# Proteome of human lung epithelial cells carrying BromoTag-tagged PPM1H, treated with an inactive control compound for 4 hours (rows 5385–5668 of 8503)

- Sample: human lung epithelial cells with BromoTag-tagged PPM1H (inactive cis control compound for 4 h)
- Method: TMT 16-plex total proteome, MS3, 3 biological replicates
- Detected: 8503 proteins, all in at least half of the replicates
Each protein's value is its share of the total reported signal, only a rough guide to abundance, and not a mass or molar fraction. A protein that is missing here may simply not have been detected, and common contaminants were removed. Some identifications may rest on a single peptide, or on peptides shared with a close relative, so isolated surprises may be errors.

rank	gene	protein name	share (ppm)
5385	ZNF830	Zinc finger protein 830	9.8
5386	PTRH1	Peptidyl-tRNA hydrolase	9.8
5387	TIMM10B	Mitochondrial import inner membrane translocase subunit Tim10 B	9.8
5388	BBX	HMG box transcription factor BBX	9.8
5389	ANKRD54	Ankyrin repeat domain-containing protein 54	9.8
5390	ETV6	Transcription factor ETV6	9.8
5391	ZCCHC9	Zinc finger CCHC domain-containing protein 9	9.8
5392	TOP3A	DNA topoisomerase 3-alpha	9.8
5393	STK10	Serine/threonine-protein kinase 10	9.8
5394	DNAJB14	DnaJ homolog subfamily B member 14	9.8
5395	INPP5K	Inositol polyphosphate 5-phosphatase K	9.8
5396	POMP	Proteasome maturation protein	9.8
5397	UBE2B	Ubiquitin-conjugating enzyme E2 B	9.8
5398	UNG	Uracil-DNA glycosylase	9.8
5399	NCOR1	Nuclear receptor corepressor 1	9.8
5400	RABEPK	Rab9 effector protein with kelch motifs	9.8
5401	RWDD4	RWD domain-containing protein 4	9.8
5402	PDCL	Phosducin-like protein	9.8
5403	CACUL1	CDK2-associated and cullin domain-containing protein 1	9.8
5404	NFIB	Nuclear factor 1 B-type	9.8
5405	GCFC2	Intron Large complex component GCFC2	9.7
5406	CYP20A1	Cytochrome P450 20A1	9.7
5407	WDR73	Integrator complex assembly factor WDR73	9.7
5408	RIMOC1	RAB7A-interacting MON1-CCZ1 complex subunit 1	9.7
5409	ANKEF1	Ankyrin repeat and EF-hand domain-containing protein 1	9.7
5410	CYB561D2	Transmembrane reductase CYB561D2	9.7
5411	HSPG2	Basement membrane-specific heparan sulfate proteoglycan core protein	9.7
5412	WAPL	Wings apart-like protein homolog	9.7
5413	SHFL	Shiftless antiviral inhibitor of ribosomal frameshifting protein	9.7
5414	PPP3CB	Serine/threonine-protein phosphatase 2B catalytic subunit beta isoform	9.7
5415	OGFOD3	2-oxoglutarate and iron-dependent oxygenase domain-containing protein 3	9.7
5416	APH1A	Gamma-secretase subunit APH-1A	9.7
5417	RABAC1	Prenylated Rab acceptor protein 1	9.7
5418	NFX1	Transcriptional repressor NF-X1	9.7
5419	NCAPD3	Condensin-2 complex subunit D3	9.7
5420	PHF2	Lysine-specific demethylase PHF2	9.7
5421	ABCB8	Mitochondrial potassium channel ATP-binding subunit	9.7
5422	TXNDC15	Thioredoxin domain-containing protein 15	9.6
5423	RAB4B	Ras-related protein Rab-4B	9.6
5424	SLBP	Histone RNA hairpin-binding protein	9.6
5425	AMOTL2	Angiomotin-like protein 2	9.6
5426	TBL1X	F-box-like/WD repeat-containing protein TBL1X	9.6
5427	PPP1R21	Protein phosphatase 1 regulatory subunit 21	9.6
5428	BRAP	BRCA1-associated protein	9.6
5429	MBD3	Methyl-CpG-binding domain protein 3	9.6
5430	MB21D2	Nucleotidyltransferase MB21D2	9.6
5431	KLHL36	Kelch-like protein 36	9.6
5432	GPR89A	Golgi pH regulator A	9.6
5433	SMPD2	Sphingomyelin phosphodiesterase 2	9.6
5434	DHX32	Putative pre-mRNA-splicing factor ATP-dependent RNA helicase DHX32	9.6
5435	YIPF3	Protein YIPF3	9.6
5436	SGF29	SAGA-associated factor 29	9.6
5437	CDK5RAP2	CDK5 regulatory subunit-associated protein 2	9.6
5438	RRP36	Ribosomal RNA processing protein 36 homolog	9.6
5439	NOTCH3	Neurogenic locus notch homolog protein 3	9.6
5440	DDR1	Epithelial discoidin domain-containing receptor 1	9.6
5441	TRAPPC9	Trafficking protein particle complex subunit 9	9.5
5442	TSPYL5	Testis-specific Y-encoded-like protein 5	9.5
5443	FAM111B	Serine protease FAM111B	9.5
5444	ZFYVE19	Abscission/NoCut checkpoint regulator	9.5
5445	GOLGA1	Golgin subfamily A member 1	9.5
5446	FBXO30	F-box only protein 30	9.5
5447	NMNAT1	Nicotinamide/nicotinic acid mononucleotide adenylyltransferase 1	9.5
5448	GPRIN2	G protein-regulated inducer of neurite outgrowth 2	9.5
5449	TIMM8A	Mitochondrial import inner membrane translocase subunit Tim8 A	9.5
5450	MARCHF6	E3 ubiquitin-protein ligase MARCHF6	9.5
5451	TRAPPC6A	Trafficking protein particle complex subunit 6A	9.5
5452	NEDD1	Protein NEDD1	9.5
5453	ADSS1	Adenylosuccinate synthetase isozyme 1	9.5
5454	HELZ	Probable helicase with zinc finger domain	9.5
5455	MCUB	Calcium uniporter regulatory subunit MCUb, mitochondrial	9.4
5456	ZDHHC17	Palmitoyltransferase ZDHHC17	9.4
5457	BORCS5	BLOC-1-related complex subunit 5	9.4
5458	RBIS	Ribosomal biogenesis factor	9.4
5459	CA13	Carbonic anhydrase 13	9.4
5460	EHMT1	Histone-lysine N-methyltransferase EHMT1	9.4
5461	VPS13A	Intermembrane lipid transfer protein VPS13A	9.4
5462	NAT14	Probable N-acetyltransferase 14	9.4
5463	ITSN1	Intersectin-1	9.4
5464	TIMP1	Metalloproteinase inhibitor 1	9.4
5465	BNIP2	BCL2/adenovirus E1B 19 kDa protein-interacting protein 2	9.4
5466	RPP14	Ribonuclease P protein subunit p14	9.4
5467	SENP1	Sentrin-specific protease 1	9.4
5468	HERC2	E3 ubiquitin-protein ligase HERC2	9.4
5469	TEP1	Telomerase protein component 1	9.4
5470	MBD4	Methyl-CpG-binding domain protein 4	9.4
5471	TMEM135	Transmembrane protein 135	9.4
5472	ANKS1A	Ankyrin repeat and SAM domain-containing protein 1A	9.4
5473	TRAF6	TNF receptor-associated factor 6	9.4
5474	GLDC	Glycine dehydrogenase (decarboxylating), mitochondrial	9.4
5475	SGTB	Small glutamine-rich tetratricopeptide repeat-containing protein beta	9.4
5476	GRPEL2	GrpE protein homolog 2, mitochondrial	9.4
5477	DTNBP1	Dysbindin	9.4
5478	RAD18	E3 ubiquitin-protein ligase RAD18	9.4
5479	GTPBP3	5-taurinomethyluridine-[tRNA] synthase subunit GTPB3, mitochondrial	9.4
5480	COQ7	NADPH-dependent 3-demethoxyubiquinone 3-hydroxylase, mitochondrial	9.3
5481	NDUFAF1	Complex I intermediate-associated protein 30, mitochondrial	9.3
5482	POLR3F	DNA-directed RNA polymerase III subunit RPC6	9.3
5483	MIOS	GATOR2 complex protein MIOS	9.3
5484	MAN1A2	Mannosyl-oligosaccharide 1,2-alpha-mannosidase IB	9.3
5485	NADK	NAD kinase	9.3
5486	AAK1	AP2-associated protein kinase 1	9.3
5487	TMLHE	Trimethyllysine dioxygenase, mitochondrial	9.3
5488	MEF2D	Myocyte-specific enhancer factor 2D	9.3
5489	PLCB4	1-phosphatidylinositol 4,5-bisphosphate phosphodiesterase beta-4	9.3
5490	MED14	Mediator of RNA polymerase II transcription subunit 14	9.3
5491	CLDND1	Claudin domain-containing protein 1	9.3
5492	UBE2L6	Ubiquitin/ISG15-conjugating enzyme E2 L6	9.3
5493	FKRP	Ribitol 5-phosphate transferase FKRP	9.3
5494	RIT1	GTP-binding protein Rit1	9.3
5495	ARNT	Aryl hydrocarbon receptor nuclear translocator	9.3
5496	CDCP1	CUB domain-containing protein 1	9.2
5497	PRPF18	Pre-mRNA-splicing factor 18	9.2
5498	P4HTM	Transmembrane prolyl 4-hydroxylase	9.2
5499	TTC33	Tetratricopeptide repeat protein 33	9.2
5500	PHLDA2	Pleckstrin homology-like domain family A member 2	9.2
5501	BLTP3B	Bridge-like lipid transfer protein family member 3B	9.2
5502	MCRS1	Microspherule protein 1	9.2
5503	C1orf122	Uncharacterized protein C1orf122	9.2
5504	HJURP	Holliday junction recognition protein	9.2
5505	RABGEF1	Rab5 GDP/GTP exchange factor	9.2
5506	COIL	Coilin	9.2
5507	ELP4	Elongator complex protein 4	9.2
5508	CENPS	Centromere protein S	9.2
5509	PICK1	PRKCA-binding protein	9.2
5510	SDCBP2	Syntenin-2	9.2
5511	FAIM	Fas apoptotic inhibitory molecule 1	9.2
5512	TAP2	Antigen peptide transporter 2	9.1
5513	TARBP1	tRNA (guanosine(18)-2'-O)-methyltransferase TARBP1	9.1
5514	GABARAPL2	Gamma-aminobutyric acid receptor-associated protein-like 2	9.1
5515	HEATR6	HEAT repeat-containing protein 6	9.1
5516	TMBIM1	Protein lifeguard 3	9.1
5517	DCAF10	DDB1- and CUL4-associated factor 10	9.1
5518	SETD2	Histone-lysine N-methyltransferase SETD2	9.1
5519	KIFC1	Kinesin-like protein KIFC1	9.1
5520	NFXL1	NF-X1-type zinc finger protein NFXL1	9.1
5521	PTTG1IP	Pituitary tumor-transforming gene 1 protein-interacting protein	9.1
5522	NOL12	Nucleolar protein 12	9.1
5523	WDR89	WD repeat-containing protein 89	9.1
5524	BMPR2	Bone morphogenetic protein receptor type-2	9.1
5525	ZNF687	Zinc finger protein 687	9.1
5526	SAMD1	Sterile alpha motif domain-containing protein 1	9.1
5527	RASSF7	Ras association domain-containing protein 7	9
5528	UEVLD	Ubiquitin-conjugating enzyme E2 variant 3	9
5529	SMG6	Telomerase-binding protein EST1A	9
5530	UBAC1	Ubiquitin-associated domain-containing protein 1	9
5531	NSMAF	Protein FAN	9
5532	TLCD4	TLC domain-containing protein 4	9
5533	BRD7	Bromodomain-containing protein 7	9
5534	SPTBN2	Spectrin beta chain, non-erythrocytic 2	9
5535	TUT7	Terminal uridylyltransferase 7	9
5536	MEAF6	Chromatin modification-related protein MEAF6	9
5537	CROT	Peroxisomal carnitine O-octanoyltransferase	9
5538	BORCS6	BLOC-1-related complex subunit 6	9
5539	KDM1B	Lysine-specific histone demethylase 2	9
5540	MPDZ	Multiple PDZ domain protein	9
5541	ATG5	Autophagy protein 5	9
5542	SLFN11	Schlafen family member 11	9
5543	PPFIBP2	Liprin-beta-2	9
5544	BLOC1S1	Biogenesis of lysosome-related organelles complex 1 subunit 1	9
5545	GTPBP8	GTP-binding protein 8	8.9
5546	LGR4	Leucine-rich repeat-containing G-protein coupled receptor 4	8.9
5547	SLC30A6	Zinc transporter 6	8.9
5548	HAUS1	HAUS augmin-like complex subunit 1	8.9
5549	CDK8	Cyclin-dependent kinase 8	8.9
5550	VRK3	Serine/threonine-protein kinase VRK3	8.9
5551	AGAP1	Arf-GAP with GTPase, ANK repeat and PH domain-containing protein 1	8.9
5552	AFG1L	AFG1-like ATPase	8.9
5553	ZBTB7A	Zinc finger and BTB domain-containing protein 7A	8.9
5554	COQ3	Ubiquinone biosynthesis O-methyltransferase, mitochondrial	8.9
5555	TFE3	Transcription factor E3	8.9
5556	ID1	DNA-binding protein inhibitor ID-1	8.9
5557	ZNRF2	E3 ubiquitin-protein ligase ZNRF2	8.9
5558	CENPM	Centromere protein M	8.9
5559	UGGT2	UDP-glucose:glycoprotein glucosyltransferase 2	8.9
5560	SMG7	Nonsense-mediated mRNA decay factor SMG7	8.9
5561	WDR13	WD repeat-containing protein 13	8.9
5562	BRMS1L	Breast cancer metastasis-suppressor 1-like protein	8.9
5563	TYW1B	S-adenosyl-L-methionine-dependent tRNA 4-demethylwyosine synthase TYW1B	8.9
5564	CCNDBP1	Cyclin-D1-binding protein 1	8.9
5565	XPR1	Solute carrier family 53 member 1	8.8
5566	MOCS3	Adenylyltransferase and sulfurtransferase MOCS3	8.8
5567	SRGAP1	SLIT-ROBO Rho GTPase-activating protein 1	8.8
5568	NCAPH2	Condensin-2 complex subunit H2	8.8
5569	RBM4B	RNA-binding protein 4B	8.8
5570	BSDC1	BSD domain-containing protein 1	8.8
5571	FRG1	Protein FRG1	8.8
5572	VLDLR	Very low-density lipoprotein receptor	8.8
5573	CRYL1	Lambda-crystallin homolog	8.8
5574	MRGBP	MRG/MORF4L-binding protein	8.8
5575	RNF126	E3 ubiquitin-protein ligase RNF126	8.8
5576	DCTN5	Dynactin subunit 5	8.7
5577	ZNF438	Zinc finger protein 438	8.7
5578	SERPINE1	Plasminogen activator inhibitor 1	8.7
5579	RMND1	Required for meiotic nuclear division protein 1 homolog	8.7
5580	YJU2	Splicing factor YJU2	8.7
5581	REL	Proto-oncogene c-Rel	8.7
5582	MED22	Mediator of RNA polymerase II transcription subunit 22	8.7
5583	TPCN1	Two pore channel protein 1	8.7
5584	ERF	ETS domain-containing transcription factor ERF	8.7
5585	ALG8	Dolichyl pyrophosphate Glc1Man9GlcNAc2 alpha-1,3-glucosyltransferase	8.7
5586	CUEDC2	CUE domain-containing protein 2	8.7
5587	CDCA7L	Cell division cycle-associated 7-like protein	8.7
5588	PEX6	Peroxisomal ATPase PEX6	8.7
5589	POLG	DNA polymerase subunit gamma-1	8.7
5590	CCDC186	Coiled-coil domain-containing protein 186	8.7
5591	NSL1	Kinetochore-associated protein NSL1 homolog	8.7
5592	MDC1	Mediator of DNA damage checkpoint protein 1	8.6
5593	TMEM87B	Transmembrane protein 87B	8.6
5594	SUFU	Suppressor of fused homolog	8.6
5595	ITFG1	T-cell immunomodulatory protein	8.6
5596	NUDT18	8-oxo-dGDP phosphatase NUDT18	8.6
5597	SFXN5	Sideroflexin-5	8.6
5598	MGA	MAX gene-associated protein	8.6
5599	NBEAL2	Neurobeachin-like protein 2	8.6
5600	RIC8B	Chaperone Ric-8B	8.6
5601	PLIN2	Perilipin-2	8.6
5602	ROBO1	Roundabout homolog 1	8.6
5603	KMT2A	Histone-lysine N-methyltransferase 2A	8.6
5604	GTF2H2	General transcription factor IIH subunit 2	8.6
5605	JADE1	Protein Jade-1	8.6
5606	RNASEL	2-5A-dependent ribonuclease	8.6
5607	DDHD2	Triacylglycerol hydrolase DDHD2	8.6
5608	DNTTIP1	Deoxynucleotidyltransferase terminal-interacting protein 1	8.6
5609	SLC20A1	Sodium-dependent phosphate transporter 1	8.6
5610	DNAAF2	Protein kintoun	8.6
5611	RAP2C	Ras-related protein Rap-2c	8.6
5612	KIF13A	Kinesin-like protein KIF13A	8.6
5613	CDC42EP1	Cdc42 effector protein 1	8.6
5614	DCAF6	DDB1- and CUL4-associated factor 6	8.6
5615	NME6	Nucleoside diphosphate kinase 6	8.6
5616	EPHB2	Ephrin type-B receptor 2	8.5
5617	PTDSS1	Phosphatidylserine synthase 1	8.5
5618	NCK2	Cytoplasmic protein NCK2	8.5
5619	PTCD2	Pentatricopeptide repeat-containing protein 2, mitochondrial	8.5
5620	RRN3	RNA polymerase I-specific transcription initiation factor RRN3	8.5
5621	MYCBP2	E3 ubiquitin-protein ligase MYCBP2	8.5
5622	TNFRSF10A	Tumor necrosis factor receptor superfamily member 10A	8.5
5623	FAM120B	Constitutive coactivator of peroxisome proliferator-activated receptor gamma	8.5
5624	FAM174B	Membrane protein FAM174B	8.5
5625	KATNA1	Katanin p60 ATPase-containing subunit A1	8.5
5626	PTPRK	Receptor-type tyrosine-protein phosphatase kappa	8.5
5627	PHRF1	PHD and RING finger domain-containing protein 1	8.5
5628	C2orf49	Ashwin	8.5
5629	FAM83G	Protein FAM83G	8.5
5630	SLC29A3	Equilibrative nucleoside transporter 3	8.5
5631	CDC26	Anaphase-promoting complex subunit CDC26	8.5
5632	GSTCD	Glutathione S-transferase C-terminal domain-containing protein	8.5
5633	ZYG11B	Protein zyg-11 homolog B	8.4
5634	ARRB2	Beta-arrestin-2	8.4
5635	KBTBD11	Kelch repeat and BTB domain-containing protein 11	8.4
5636	SYTL4	Synaptotagmin-like protein 4	8.4
5637	DNAJC25	DnaJ homolog subfamily C member 25	8.4
5638	TLN2	Talin-2	8.4
5639	GMEB2	Glucocorticoid modulatory element-binding protein 2	8.4
5640	TMEM17	Transmembrane protein 17	8.4
5641	UBALD1	UBA-like domain-containing protein 1	8.4
5642	RBMXL1	RNA binding motif protein, X-linked-like-1	8.4
5643	CAMSAP2	Calmodulin-regulated spectrin-associated protein 2	8.4
5644	MPP2	MAGUK p55 subfamily member 2	8.4
5645	IMPA2	Inositol monophosphatase 2	8.4
5646	PRKX	cAMP-dependent protein kinase catalytic subunit PRKX	8.4
5647	FHIT	Bis(5'-adenosyl)-triphosphatase	8.4
5648	PDP1	[Pyruvate dehydrogenase [acetyl-transferring]]-phosphatase 1, mitochondrial	8.4
5649	GK	Glycerol kinase	8.4
5650	KIRREL1	Kin of IRRE-like protein 1	8.4
5651	RNF121	E3 ubiquitin ligase RNF121	8.3
5652	OXR1	Oxidation resistance protein 1	8.3
5653	RNF7	RING-box protein 2	8.3
5654	DENND11	DENN domain-containing protein 11	8.3
5655	NAA16	N-alpha-acetyltransferase 16, NatA auxiliary subunit	8.3
5656	CEP104	Centrosomal protein of 104 kDa	8.3
5657	KIF20B	Kinesin-like protein KIF20B	8.3
5658	STX10	Syntaxin-10	8.3
5659	RSRC1	Serine/Arginine-related protein 53	8.3
5660	TTC39C	Tetratricopeptide repeat protein 39C	8.3
5661	DOCK9	Dedicator of cytokinesis protein 9	8.3
5662	TSPY9	Testis-specific Y-encoded protein 9	8.3
5663	CADM4	Cell adhesion molecule 4	8.3
5664	DGAT1	Diacylglycerol O-acyltransferase 1	8.3
5665	PIGX	GPI alpha-1,4-mannosyltransferase I, stabilizing subunit	8.3
5666	HIRIP3	HIRA-interacting protein 3	8.3
5667	MRFAP1	MORF4 family-associated protein 1	8.3
5668	FHL1	Four and a half LIM domains protein 1	8.3